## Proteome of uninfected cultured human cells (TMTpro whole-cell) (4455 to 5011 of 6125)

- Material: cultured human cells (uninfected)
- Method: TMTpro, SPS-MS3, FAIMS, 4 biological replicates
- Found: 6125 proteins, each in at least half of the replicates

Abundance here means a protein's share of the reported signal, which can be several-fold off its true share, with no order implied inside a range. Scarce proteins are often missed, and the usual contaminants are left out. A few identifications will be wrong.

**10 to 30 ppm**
- ABCA2 – ATP-binding cassette sub-family A member 2
- ABHD12 – Lysophosphatidylserine lipase ABHD12
- ACY1 – Aminoacylase-1
- AKT1 – RAC-alpha serine/threonine-protein kinase
- ALDH3B1 – Aldehyde dehydrogenase family 3 member B1
- ALDH4A1 – Delta-1-pyrroline-5-carboxylate dehydrogenase, mitochondrial
- ALG9 – Alpha-1,2-mannosyltransferase ALG9
- ANKIB1 – Ankyrin repeat and IBR domain-containing protein 1
- ANKRD52 – Serine/threonine-protein phosphatase 6 regulatory ankyrin repeat subunit C
- AP1S1 – AP-1 complex subunit sigma-1A
- ARHGAP23 – Rho GTPase-activating protein 23
- ARHGAP35 – Rho GTPase-activating protein 35
- ARHGAP39 – Rho GTPase-activating protein 39
- ARHGEF12 – Rho guanine nucleotide exchange factor 12
- ARL14EP – ARL14 effector protein
- ASMTL – Probable bifunctional dTTP/UTP pyrophosphatase/methyltransferase protein
- ATF6B – Cyclic AMP-dependent transcription factor ATF-6 beta
- ATPSCKMT – ATP synthase subunit C lysine N-methyltransferase
- BARD1 – BRCA1-associated RING domain protein 1
- BCKDK – Branched-chain alpha-ketoacid dehydrogenase kinase
- BCLAF3 – BCLAF1 and THRAP3 family member 3
- BORCS5 – BLOC-1-related complex subunit 5
- BRWD1 – Bromodomain and WD repeat-containing protein 1
- C2orf49 – Ashwin
- CARD19 – Caspase recruitment domain-containing protein 19
- CCDC127 – Coiled-coil domain-containing protein 127
- CCDC174 – Coiled-coil domain-containing protein 174
- CCDC71L – Coiled-coil domain-containing protein 71L
- CCNA2 – Cyclin-A2
- CCNYL1 – Cyclin-Y-like protein 1
- CD320 – CD320 antigen
- CD46 – Membrane cofactor protein
- CDH19 – Cadherin-19
- CDK16 – Cyclin-dependent kinase 16
- CEBPA – CCAAT/enhancer-binding protein alpha
- CEP350 – Centrosome-associated protein 350
- CEP44 – Centrosomal protein of 44 kDa
- CERS2 – Ceramide synthase 2
- CFAP298 – Cilia- and flagella-associated protein 298
- CNOT7 – CCR4-NOT transcription complex subunit 7
- CNTROB – Centrobin
- COA1 – Cytochrome c oxidase assembly factor 1 homolog
- COG5 – Conserved oligomeric Golgi complex subunit 5
- COG6 – Conserved oligomeric Golgi complex subunit 6
- COL15A1 – Collagen alpha-1(XV) chain
- COL4A3 – Collagen alpha-3(IV) chain
- COMMD10 – COMM domain-containing protein 10
- CRAT – Carnitine O-acetyltransferase
- CRELD2 – Protein disulfide isomerase CRELD2
- CXorf38 – Uncharacterized protein CXorf38
- DCAF11 – DDB1- and CUL4-associated factor 11
- DCAKD – Dephospho-CoA kinase domain-containing protein
- DCUN1D5 – DCN1-like protein 5
- DIPK2A – Divergent protein kinase domain 2A
- DNAAF5 – Dynein axonemal assembly factor 5
- DNAJB14 – DnaJ homolog subfamily B member 14
- DNAJC16 – DnaJ homolog subfamily C member 16
- DNAJC21 – DnaJ homolog subfamily C member 21
- DPP9 – Dipeptidyl peptidase 9
- DTL – Denticleless protein homolog
- DYNLT3 – Dynein light chain Tctex-type 3
- EDEM3 – ER degradation-enhancing alpha-mannosidase-like protein 3
- EFR3A – Protein EFR3 homolog A
- ELP3 – Elongator complex protein 3
- ENOPH1 – Enolase-phosphatase E1
- EPN2 – Epsin-2
- EPS8 – Epidermal growth factor receptor kinase substrate 8
- ERCC6L – DNA excision repair protein ERCC-6-like
- ERMP1 – Endoplasmic reticulum metallopeptidase 1
- EXT2 – Exostosin-2
- FABP3 – Fatty acid-binding protein, heart
- FAM107B – Protein FAM107B
- FAM171A1 – Protein FAM171A1
- FAR1 – Fatty acyl-CoA reductase 1
- FKBP7 – Peptidyl-prolyl cis-trans isomerase FKBP7
- GAS2L3 – GAS2-like protein 3
- GDA – Guanine deaminase
- GDE1 – Glycerophosphodiester phosphodiesterase 1
- GEMIN8 – Gem-associated protein 8
- GGCX – Vitamin K-dependent gamma-carboxylase
- GIT1 – ARF GTPase-activating protein GIT1
- GIT2 – ARF GTPase-activating protein GIT2
- GLT8D2 – Glycosyltransferase 8 domain-containing protein 2
- GMPPB – Mannose-1-phosphate guanylyltransferase catalytic subunit beta
- GPN1 – GPN-loop GTPase 1
- GTF2H2C/GTF2H2 – General transcription factor IIH subunit 2-like protein
- HASPIN – Serine/threonine-protein kinase haspin
- HDAC4 – Histone deacetylase 4
- HELZ – Probable helicase with zinc finger domain
- HERC1 – Probable E3 ubiquitin-protein ligase HERC1
- HRAS – GTPase HRas
- HS6ST2 – Heparan-sulfate 6-O-sulfotransferase 2
- HSPA2 – Heat shock-related 70 kDa protein 2
- ICE2 – Little elongation complex subunit 2
- IFNGR1 – Interferon gamma receptor 1
- IFT20 – Intraflagellar transport protein 20 homolog
- IGSF8 – Immunoglobulin superfamily member 8
- IKBKB – Inhibitor of nuclear factor kappa-B kinase subunit beta
- INTS1 – Integrator complex subunit 1
- IPO4 – Importin-4
- ITFG1 – T-cell immunomodulatory protein
- ITPRIP – Inositol 1,4,5-trisphosphate receptor-interacting protein
- ITSN2 – Intersectin-2
- JRK – Jerky protein homolog
- KATNB1 – Katanin p80 WD40 repeat-containing subunit B1
- KCMF1 – E3 ubiquitin-protein ligase KCMF1
- KCTD2 – BTB/POZ domain-containing protein KCTD2
- KCTD9 – BTB/POZ domain-containing protein KCTD9
- KIAA2013 – Uncharacterized protein KIAA2013
- KIF1B – Kinesin-like protein KIF1B
- KIFC3 – Kinesin-like protein KIFC3
- KXD1 – KxDL motif-containing protein 1
- LENG1 – Leukocyte receptor cluster member 1
- LETMD1 – LETM1 domain-containing protein 1
- LIX1L – LIX1-like protein
- LMBRD2 – G-protein coupled receptor-associated protein LMBRD2
- LMTK2 – Serine/threonine-protein kinase LMTK2
- LOXL2 – Lysyl oxidase homolog 2
- LPCAT4 – Lysophospholipid acyltransferase LPCAT4
- LRP1 – Prolow-density lipoprotein receptor-related protein 1
- LRP10 – Low-density lipoprotein receptor-related protein 10
- MACO1 – Macoilin
- MAP2K1 – Dual specificity mitogen-activated protein kinase kinase 1
- MAP2K4 – Dual specificity mitogen-activated protein kinase kinase 4
- MARK3 – MAP/microtubule affinity-regulating kinase 3
- MBD1 – Methyl-CpG-binding domain protein 1
- MED13 – Mediator of RNA polymerase II transcription subunit 13
- MED20 – Mediator of RNA polymerase II transcription subunit 20
- MED21 – Mediator of RNA polymerase II transcription subunit 21
- MED27 – Mediator of RNA polymerase II transcription subunit 27
- MELK – Maternal embryonic leucine zipper kinase
- METTL13 – eEF1A lysine and N-terminal methyltransferase
- METTL16 – RNA N(6)-adenosine-methyltransferase METTL16
- MFSD6 – Major facilitator superfamily domain-containing protein 6
- MGAT2 – Alpha-1,6-mannosyl-glycoprotein 2-beta-N-acetylglucosaminyltransferase
- MGAT5B – Alpha-1,6-mannosylglycoprotein 6-beta-N-acetylglucosaminyltransferase B
- MICALL2 – MICAL-like protein 2
- MORC3 – MORC family CW-type zinc finger protein 3
- MPV17L2 – Mpv17-like protein 2
- MPZL1 – Myelin protein zero-like protein 1
- MRPL30 – Large ribosomal subunit protein uL30m
- MT-ATP8 – ATP synthase F(0) complex subunit 8
- MTFP1 – Mitochondrial fission process protein 1
- MTHFS – 5-formyltetrahydrofolate cyclo-ligase
- MTMR10 – Myotubularin-related protein 10
- MTMR2 – Phosphatidylinositol-3,5-bisphosphate 3-phosphatase MTMR2
- MTX3 – Metaxin-3
- MYH3 – Myosin-3
- MYL9 – Myosin regulatory light polypeptide 9
- MYO1E – Unconventional myosin-Ie
- MZT1 – Mitotic-spindle organizing protein 1
- NAA40 – N-alpha-acetyltransferase 40
- NAGPA – N-acetylglucosamine-1-phosphodiester alpha-N-acetylglucosaminidase
- NARS2 – Asparaginyl-tRNA synthetase
- NAT14 – Probable N-acetyltransferase 14
- NBAS – NBAS subunit of NRZ tethering complex
- NBDY – Negative regulator of P-body association
- NCOA3 – Nuclear receptor coactivator 3
- NDUFB5 – NADH dehydrogenase [ubiquinone] 1 beta subcomplex subunit 5, mitochondrial
- NFATC3 – Nuclear factor of activated T-cells, cytoplasmic 3
- NPTX1 – Neuronal pentraxin-1
- NT5DC2 – 5'-nucleotidase domain-containing protein 2
- NUP42 – Nucleoporin NUP42
- OSGEPL1 – tRNA N6-adenosine threonylcarbamoyltransferase, mitochondrial
- OSTM1 – Osteopetrosis-associated transmembrane protein 1
- OTUD3 – OTU domain-containing protein 3
- OTULIN – Ubiquitin thioesterase otulin
- PANK4 – 4'-phosphopantetheine phosphatase
- PARVB – Beta-parvin
- PCBD1 – Pterin-4-alpha-carbinolamine dehydratase
- PDCL3 – Phosducin-like protein 3
- PDPR – Pyruvate dehydrogenase phosphatase regulatory subunit, mitochondrial
- PFKL – ATP-dependent 6-phosphofructokinase, liver type
- PHF12 – PHD finger protein 12
- PHLDA2 – Pleckstrin homology-like domain family A member 2
- PHLDB1 – Pleckstrin homology-like domain family B member 1
- PIP4K2C – Phosphatidylinositol 5-phosphate 4-kinase type-2 gamma
- PITX1 – Pituitary homeobox 1
- PJA2 – E3 ubiquitin-protein ligase Praja-2
- pk – Protein kinase
- PLEKHG3 – Pleckstrin homology domain-containing family G member 3
- PLXND1 – Plexin-D1
- PNPLA8 – Calcium-independent phospholipase A2-gamma
- PODXL2 – Podocalyxin-like protein 2
- POLG2 – DNA polymerase subunit gamma-2
- POLR3K – DNA-directed RNA polymerase III subunit RPC10
- PPM1D – Protein phosphatase 1D
- PPP1R14B – Protein phosphatase 1 regulatory subunit 14B
- PPP1R7 – Protein phosphatase 1 regulatory subunit 7
- PPP2R5C – Serine/threonine-protein phosphatase 2A 56 kDa regulatory subunit gamma isoform
- PRKRIP1 – PRKR-interacting protein 1
- PRR14 – Proline-rich protein 14
- PSMB3 – Proteasome subunit beta type-3
- RAD54L2 – Helicase ARIP4
- RARS2 – Probable arginine--tRNA ligase, mitochondrial
- RECQL4 – ATP-dependent DNA helicase Q4
- REEP3 – Receptor expression-enhancing protein 3
- RMC1 – Regulator of MON1-CCZ1 complex
- RMI1 – RecQ-mediated genome instability protein 1
- RNF10 – E3 ubiquitin-protein ligase RNF10
- ROR2 – Tyrosine-protein kinase transmembrane receptor ROR2
- RPE – Ribulose-phosphate 3-epimerase
- RPUSD2 – Pseudouridylate synthase RPUSD2
- RSRC1 – Serine/Arginine-related protein 53
- RTN3 – Reticulon-3
- RUNX3 – Runt-related transcription factor 3
- SALL4/SALL1/SALL3 – Sal-like protein 4
- SAMD11 – Sterile alpha motif domain-containing protein 11
- SAR1A – Small COPII coat GTPase SAR1A
- SBF1 – Myotubularin-related protein 5
- SEC61A1 – Protein transport protein Sec61 subunit alpha isoform 1
- SEMA3B – Semaphorin-3B
- SH2D4A – SH2 domain-containing protein 4A
- SHROOM1 – Protein Shroom1
- SIL1 – Nucleotide exchange factor SIL1
- SLC16A3 – Monocarboxylate transporter 4
- SLC25A46 – Mitochondrial outer membrane protein SLC25A46
- SLC27A2 – Long-chain fatty acid transport protein 2
- SLC30A9 – Proton-coupled zinc antiporter SLC30A9, mitochondrial
- SLC38A10 – Solute carrier family 38 member 10
- SNIP1 – Smad nuclear-interacting protein 1
- SNRNP48 – U11/U12 small nuclear ribonucleoprotein 48 kDa protein
- SNX15 – Sorting nexin-15
- SPAG1 – Sperm-associated antigen 1
- SPRYD7 – SPRY domain-containing protein 7
- SQLE – Squalene monooxygenase
- SREBF1 – Sterol regulatory element-binding protein 1
- SSNA1 – Microtubule nucleation factor SSNA1
- STAG2 – Cohesin subunit SA-2
- STAU1 – Double-stranded RNA-binding protein Staufen homolog 1
- STK38L – Serine/threonine-protein kinase 38-like
- TADA2B – Transcriptional adapter 2-beta
- TAF5L – TAF5-like RNA polymerase II p300/CBP-associated factor-associated factor 65 kDa subunit 5L
- TBC1D13 – TBC1 domain family member 13
- TBCD – Tubulin-specific chaperone D
- TBL1X – F-box-like/WD repeat-containing protein TBL1X
- TCF7/LEF1 – Transcription factor 7
- TIPIN – TIMELESS-interacting protein
- TLK2 – Serine/threonine-protein kinase tousled-like 2
- TMA7/TMA7B – Translation machinery-associated protein 7
- TMCO1 – Calcium load-activated calcium channel
- TMEM161A – Transmembrane protein 161A
- TMEM9 – Proton-transporting V-type ATPase complex assembly regulator TMEM9
- TMX3 – Protein disulfide-isomerase TMX3
- TNFAIP3 – Tumor necrosis factor alpha-induced protein 3
- TNFRSF10D – Tumor necrosis factor receptor superfamily member 10D
- TNIP2 – TNFAIP3-interacting protein 2
- TPST1 – Protein-tyrosine sulfotransferase 1
- TRAPPC13 – Trafficking protein particle complex subunit 13
- TRIM23 – E3 ubiquitin-protein ligase TRIM23
- TRIM3 – Tripartite motif-containing protein 3
- TRIM4 – E3 ubiquitin-protein ligase TRIM4
- TRIP13 – Pachytene checkpoint protein 2 homolog
- TRMT61B – tRNA (adenine(58)-N(1))-methyltransferase, mitochondrial
- TRPT1 – tRNA 2'-phosphotransferase 1
- TTC14 – Tetratricopeptide repeat protein 14
- UBE2Z – Ubiquitin-conjugating enzyme E2 Z
- UCKL1 – Uridine-cytidine kinase-like 1
- UGT8 – 2-hydroxyacylsphingosine 1-beta-galactosyltransferase
- UNC13D – Protein unc-13 homolog D
- UQCR10 – Cytochrome b-c1 complex subunit 9
- USP4 – Ubiquitin carboxyl-terminal hydrolase 4
- VPS26B – Vacuolar protein sorting-associated protein 26B
- VPS37B – Vacuolar protein sorting-associated protein 37B
- WASHC4 – WASH complex subunit 4
- WDR77 – Methylosome protein WDR77
- XPO7 – Exportin 7
- XXYLT1 – Xyloside xylosyltransferase 1
- YKT6 – Synaptobrevin homolog YKT6
- YPEL5 – Protein yippee-like 5
- ZBTB5 – Zinc finger and BTB domain-containing protein 5
- ZCCHC17 – Zinc finger CCHC domain-containing protein 17
- ZKSCAN1 – Zinc finger protein with KRAB and SCAN domains 1
- ZNF134 – Zinc finger protein 134
- ZNF146 – Zinc finger protein OZF
- ZNF16 – Zinc finger protein 16
- ZNF280D – Zinc finger protein 280D
- ZNF324 – Zinc finger protein 324A
- ZNF460 – Zinc finger protein 460
- ZNF556 – Zinc finger protein 556

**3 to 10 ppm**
- ABI2 – Abl interactor 2
- ACD – Adrenocortical dysplasia protein homolog
- ACSF2 – Medium-chain acyl-CoA ligase ACSF2, mitochondrial
- ADO – 2-aminoethanethiol dioxygenase
- ALMS1 – Centrosome-associated protein ALMS1
- ARPC5L – Actin-related protein 2/3 complex subunit 5-like protein
- ASCC1 – Activating signal cointegrator 1 complex subunit 1
- ASDURF – ASNSD1 upstream open reading frame protein
- ASXL1 – Polycomb group protein ASXL1
- ATF6 – Cyclic AMP-dependent transcription factor ATF-6 alpha
- ATG101 – Autophagy-related protein 101
- ATG7 – Ubiquitin-like modifier-activating enzyme ATG7
- ATR – Serine/threonine-protein kinase ATR
- ATXN1 – Ataxin-1
- B3GALT6 – Beta-1,3-galactosyltransferase 6
- BAD – Bcl2-associated agonist of cell death
- BAZ2B – Bromodomain adjacent to zinc finger domain protein 2B
- BCL10 – B-cell lymphoma/leukemia 10
- BICD1 – Protein bicaudal D homolog 1
- BLOC1S5 – Biogenesis of lysosome-related organelles complex 1 subunit 5
- BRCC3 – Lys-63-specific deubiquitinase BRCC36
- BRMS1 – Breast cancer metastasis-suppressor 1
- C2orf69 – Mitochondrial protein C2orf69
- CANT1 – Soluble calcium-activated nucleotidase 1
- CARNMT1 – Carnosine N-methyltransferase
- CDK5 – Cyclin-dependent kinase 5
- CDKN2C – Cyclin-dependent kinase 4 inhibitor C
- CDT1 – DNA replication factor Cdt1
- CEBPD – CCAAT/enhancer-binding protein delta
- CENPS – Centromere protein S
- CENPX – Centromere protein X
- CEP295 – Centrosomal protein of 295 kDa
- CEP72 – Centrosomal protein of 72 kDa
- CGA – Glycoprotein hormones alpha chain
- CHKA – Choline kinase alpha
- CHPF – Chondroitin sulfate synthase 2
- CIBAR1 – CBY1-interacting BAR domain-containing protein 1
- CNST – Consortin
- COASY – Bifunctional coenzyme A synthase
- COL6A1 – Collagen alpha-1(VI) chain
- CPEB2/CPEB3 – Cytoplasmic polyadenylation element-binding protein 2
- DBF4 – Protein DBF4 homolog A
- DCBLD1 – Discoidin, CUB and LCCL domain-containing protein 1
- DCTD – Deoxycytidylate deaminase
- DDX59 – Probable ATP-dependent RNA helicase DDX59
- DNAJC12 – DnaJ homolog subfamily C member 12
- DNAJC17 – DnaJ homolog subfamily C member 17
- DNER – Delta and Notch-like epidermal growth factor-related receptor
- DNMBP – Dynamin-binding protein
- DOCK1 – Dedicator of cytokinesis protein 1
- DOCK6 – Dedicator of cytokinesis protein 6
- DPM3 – Dolichol-phosphate mannosyltransferase subunit 3
- DTNB/DTNA – Dystrobrevin beta
- DYRK1A/DYRK1B – Dual specificity tyrosine-phosphorylation-regulated kinase 1A
- E2F6 – Transcription factor E2F6
- EBAG9 – Receptor-binding cancer antigen expressed on SiSo cells
- ECEL1 – Endothelin-converting enzyme-like 1
- EFL1 – Elongation factor-like GTPase 1
- EHD4 – EH domain-containing protein 4
- EIF4EBP1 – Eukaryotic translation initiation factor 4E-binding protein 1
- ELF2 – ETS-related transcription factor Elf-2
- ENGASE – Cytosolic endo-beta-N-acetylglucosaminidase
- EPHA7 – Ephrin type-A receptor 7
- ERF – ETS domain-containing transcription factor ERF
- FAM114A2 – Protein FAM114A2
- FAM83H – Protein FAM83H
- FANCE – Fanconi anemia group E protein
- FARS2 – Phenylalanine--tRNA ligase, mitochondrial
- FBLN1 – Fibulin-1
- FCHO2 – F-BAR domain only protein 2
- FCHSD2 – F-BAR and double SH3 domains protein 2
- FHOD1 – FH1/FH2 domain-containing protein 1
- FIZ1 – Flt3-interacting zinc finger protein 1
- FMNL1 – Formin-like protein 1
- FOXL2 – Forkhead box protein L2
- FRYL – Protein furry homolog-like
- GABPA – GA-binding protein alpha chain
- GHDC – GH3 domain-containing protein
- GOLM2 – Protein GOLM2
- GRAMD1A – Protein Aster-A
- GTF2H3 – General transcription factor IIH subunit 3
- GUF1 – Translation factor GUF1, mitochondrial
- H2BC26 – Histone H2B type 3-B
- H6PD – GDH/6PGL endoplasmic bifunctional protein
- HAPSTR1 – HUWE1-associated protein modifying stress responses 1
- HAUS8 – HAUS augmin-like complex subunit 8
- HEXIM2 – Protein HEXIM2
- HMGXB4 – HMG domain-containing protein 4
- HOOK2 – Protein Hook homolog 2
- HSDL1 – Inactive hydroxysteroid dehydrogenase-like protein 1
- IGF1R – Insulin-like growth factor 1 receptor
- IL27RA – Interleukin-27 receptor subunit alpha
- ING3 – Inhibitor of growth protein 3
- INTS9 – Integrator complex subunit 9
- IP6K1 – Inositol hexakisphosphate kinase 1
- IREB2 – Iron-responsive element-binding protein 2
- IRF2 – Interferon regulatory factor 2
- ISG15 – Ubiquitin-like protein ISG15
- JARID2 – Protein Jumonji
- JRKL – Jerky protein homolog-like
- KCTD10 – BTB/POZ domain-containing adapter for CUL3-mediated RhoA degradation protein 3
- KCTD12 – BTB/POZ domain-containing protein KCTD12
- KCTD3 – BTB/POZ domain-containing protein KCTD3
- KCTD5 – BTB/POZ domain-containing protein KCTD5
- KIN – DNA/RNA-binding protein KIN17
- KLHL22 – Kelch-like protein 22
- L1RE1 – LINE-1 retrotransposable element ORF1 protein
- LAMC3 – Laminin subunit gamma-3
- LANCL1 – Glutathione S-transferase LANCL1
- LCOR – Ligand-dependent corepressor
- LOX – Protein-lysine 6-oxidase
- LRRC57 – Leucine-rich repeat-containing protein 57
- LTBR – Tumor necrosis factor receptor superfamily member 3
- MANBA – Beta-mannosidase
- MAP2 – Microtubule-associated protein 2
- MAP3K20 – Mitogen-activated protein kinase kinase kinase 20
- MAP3K7 – Mitogen-activated protein kinase kinase kinase 7
- MAPT – Microtubule-associated protein tau
- MARCHF5 – E3 ubiquitin-protein ligase MARCHF5
- MASTL – Serine/threonine-protein kinase greatwall
- MBOAT7 – Membrane-bound acylglycerophosphatidylinositol O-acyltransferase MBOAT7
- MCC – Colorectal mutant cancer protein
- MCF2L – Guanine nucleotide exchange factor DBS
- MED11 – Mediator of RNA polymerase II transcription subunit 11
- MED24 – Mediator of RNA polymerase II transcription subunit 24
- MED31 – Mediator of RNA polymerase II transcription subunit 31
- METTL15 – 12S rRNA N(4)-cytidine methyltransferase METTL15
- METTL17 – Ribosome assembly protein METTL17, mitochondrial
- METTL26 – Methyltransferase-like 26
- MGST2 – Microsomal glutathione S-transferase 2
- MID1 – E3 ubiquitin-protein ligase Midline-1
- MITF/TFEB – Microphthalmia-associated transcription factor
- MLEC – Malectin
- MRPS14 – Small ribosomal subunit protein uS14m
- MRPS33 – Small ribosomal subunit protein mS33
- MTERF4 – Transcription termination factor 4, mitochondrial
- MTFR2 – Mitochondrial fission regulator 2
- MTMR14 – Phosphatidylinositol-3,5-bisphosphate 3-phosphatase MTMR14
- MTRF1L – Peptide chain release factor 1-like, mitochondrial
- NABP2 – SOSS complex subunit B1
- NCKAP5L – Nck-associated protein 5-like
- NFATC2IP – NFATC2-interacting protein
- NFIL3 – Nuclear factor interleukin-3-regulated protein
- NOL4L/NOL4 – Nucleolar protein 4-like
- NRDE2 – Nuclear exosome regulator NRDE2
- NSUN3 – tRNA (cytosine(34)-C(5))-methyltransferase, mitochondrial
- OSBPL1A – Oxysterol-binding protein-related protein 1
- OSBPL6 – Oxysterol-binding protein-related protein 6
- OTUD4 – OTU domain-containing protein 4
- PAAF1 – Proteasomal ATPase-associated factor 1
- PABIR2 – PABIR family member 2
- PARG – Poly(ADP-ribose) glycohydrolase
- PARP12 – Protein mono-ADP-ribosyltransferase PARP12
- PCSK9 – Proprotein convertase subtilisin/kexin type 9
- PDE3B – cGMP-inhibited 3',5'-cyclic phosphodiesterase 3B
- PDP1 – [Pyruvate dehydrogenase [acetyl-transferring]]-phosphatase 1, mitochondrial
- PEX11B – Peroxisomal membrane protein 11B
- PEX16 – Peroxisomal membrane protein PEX16
- PEX6 – Peroxisomal ATPase PEX6
- PHF20L1 – PHD finger protein 20-like protein 1
- PIEZO1 – Piezo-type mechanosensitive ion channel component 1
- PIP5K1A – Phosphatidylinositol 4-phosphate 5-kinase type-1 alpha
- PKP2 – Plakophilin-2
- PLA2G15 – Lysosomal phospholipase A and acyltransferase
- PLPP2 – Phospholipid phosphatase 2
- PNPLA6 – Patatin-like phospholipase domain-containing protein 6
- POGLUT1 – Protein O-glucosyltransferase 1
- POLG – DNA polymerase subunit gamma-1
- POMK – Protein O-mannose kinase
- PPP1R8 – Nuclear inhibitor of protein phosphatase 1
- PPP3CC – Serine/threonine-protein phosphatase 2B catalytic subunit gamma isoform
- PRPS2 – Ribose-phosphate pyrophosphokinase 2
- PTTG1 – Securin
- PUM2 – Pumilio homolog 2
- R3HDM4 – R3H domain-containing protein 4
- RAB33B – Ras-related protein Rab-33B
- RAB8B – Ras-related protein Rab-8B
- RALBP1 – RalA-binding protein 1
- RAP1GDS1 – Rap1 GTPase-GDP dissociation stimulator 1
- RASA3 – Ras GTPase-activating protein 3
- REPIN1 – DNA-binding protein REPIN1
- RHOG – Rho-related GTP-binding protein RhoG
- RIMS1 – Regulating synaptic membrane exocytosis protein 1
- RIN1 – Ras and Rab interactor 1
- RMND5A – E3 ubiquitin-protein transferase RMND5A
- RNF126 – E3 ubiquitin-protein ligase RNF126
- RNF138 – E3 ubiquitin-protein ligase RNF138
- RNF220 – E3 ubiquitin-protein ligase RNF220
- RP2 – Protein XRP2
- RPAP1 – RNA polymerase II-associated protein 1
- RPS6KA5 – Ribosomal protein S6 kinase alpha-5
- RUSF1 – RUS family member 1
- SASS6 – Spindle assembly abnormal protein 6 homolog
- SAV1 – Protein salvador homolog 1
- SCARA5 – Scavenger receptor class A member 5
- SCD – Stearoyl-CoA desaturase
- SENP2 – Sentrin-specific protease 2
- SENP6 – Sentrin-specific protease 6
- SERPINE2 – Glia-derived nexin
- SETMAR – Histone-lysine N-methyltransferase SETMAR
- SFR1 – Swi5-dependent recombination DNA repair protein 1 homolog
- SFXN4 – Sideroflexin-4
- SLC16A1 – Monocarboxylate transporter 1
- SLC20A1 – Sodium-dependent phosphate transporter 1
- SLC22A4 – Solute carrier family 22 member 4
- SLC25A15 – Mitochondrial ornithine transporter 1
- SLC2A3/SLC2A14 – Solute carrier family 2, facilitated glucose transporter member 3
- SLC38A2 – Sodium-coupled neutral amino acid symporter 2
- SLC39A10 – Zinc transporter ZIP10
- SLC44A2 – Choline transporter-like protein 2
- SLC9A6 – Sodium/hydrogen exchanger 6
- SLF1 – SMC5-SMC6 complex localization factor protein 1
- SMARCB1 – SWI/SNF-related matrix-associated actin-dependent regulator of chromatin subfamily B member 1
- SMG6 – Telomerase-binding protein EST1A
- SMG8 – Nonsense-mediated mRNA decay factor SMG8
- SMIM20 – Small integral membrane protein 20
- SNAPC1 – snRNA-activating protein complex subunit 1
- SORBS3 – Vinexin
- SOWAHC – Ankyrin repeat domain-containing protein SOWAHC
- SREBF2 – Sterol regulatory element-binding protein 2
- SRSF8 – Serine/arginine-rich splicing factor 8
- SS18L2 – SS18-like protein 2
- STIL – SCL-interrupting locus protein
- STX12 – Syntaxin-12
- SUMF1 – Formylglycine-generating enzyme
- SUPT20H – Transcription factor SPT20 homolog
- SYNC – Syncoilin
- SYNRG – Synergin gamma
- TCEA2 – Transcription elongation factor A protein 2
- TDP2 – Tyrosyl-DNA phosphodiesterase 2
- TFPI2 – Tissue factor pathway inhibitor 2
- THEM4 – Acyl-coenzyme A thioesterase THEM4
- THG1L – Probable tRNA(His) guanylyltransferase
- TIGAR – Fructose-2,6-bisphosphatase TIGAR
- TMED2 – Transmembrane emp24 domain-containing protein 2
- TMEM160 – Transmembrane protein 160
- TMEM205 – Transmembrane protein 205
- TMEM223 – Transmembrane protein 223
- TNKS/TNKS2 – Poly [ADP-ribose] polymerase tankyrase-1
- TNRC18 – Trinucleotide repeat-containing gene 18 protein
- TPMT – Thiopurine S-methyltransferase
- TRERF1 – Transcriptional-regulating factor 1
- TRIM16 – Tripartite motif-containing protein 16
- TRIT1 – tRNA dimethylallyltransferase
- TRMT11 – tRNA (guanine(10)-N(2))-methyltransferase TRMT11
- TRMT5 – tRNA (guanine(37)-N(1))-methyltransferase
- TSEN2 – tRNA-splicing endonuclease subunit Sen2
- TUT1 – Speckle targeted PIP5K1A-regulated poly(A) polymerase
- TWNK – Twinkle mtDNA helicase
- TYRO3 – Tyrosine-protein kinase receptor TYRO3
- UBA3 – NEDD8-activating enzyme E1 catalytic subunit
- UBLCP1 – Ubiquitin-like domain-containing CTD phosphatase 1
- UBR2 – E3 ubiquitin-protein ligase UBR2
- UBTD2 – Ubiquitin domain-containing protein 2
- UNG – Uracil-DNA glycosylase
- USP11 – Ubiquitin carboxyl-terminal hydrolase 11
- USP28 – Ubiquitin carboxyl-terminal hydrolase 28
- USP6NL – USP6 N-terminal-like protein
- VPS37A – Vacuolar protein sorting-associated protein 37A
- VTI1A – Vesicle transport through interaction with t-SNAREs homolog 1A
- WASH6P – WAS protein family homolog 6
- WBP4 – WW domain-binding protein 4
- WDR13 – WD repeat-containing protein 13
- ZBTB24 – Zinc finger and BTB domain-containing protein 24
- ZCCHC14 – Zinc finger CCHC domain-containing protein 14
- ZFP37 – Zinc finger protein 37 homolog
- ZFPL1 – Zinc finger protein-like 1
- ZFTRAF1 – Zinc finger TRAF-type-containing protein 1
- ZNF358 – Zinc finger protein 358
- ZNF420 – Zinc finger protein 420
- ZNF446 – Zinc finger protein 446
- ZNF552 – Zinc finger protein 552
- ZNF562/ZNF561 – Zinc finger protein 562
- ZNF581 – Zinc finger protein 581
- ZNF691 – Zinc finger protein 691
- ZNF92/ZNF273 – Zinc finger protein 92
- ZSCAN29 – Zinc finger and SCAN domain-containing protein 29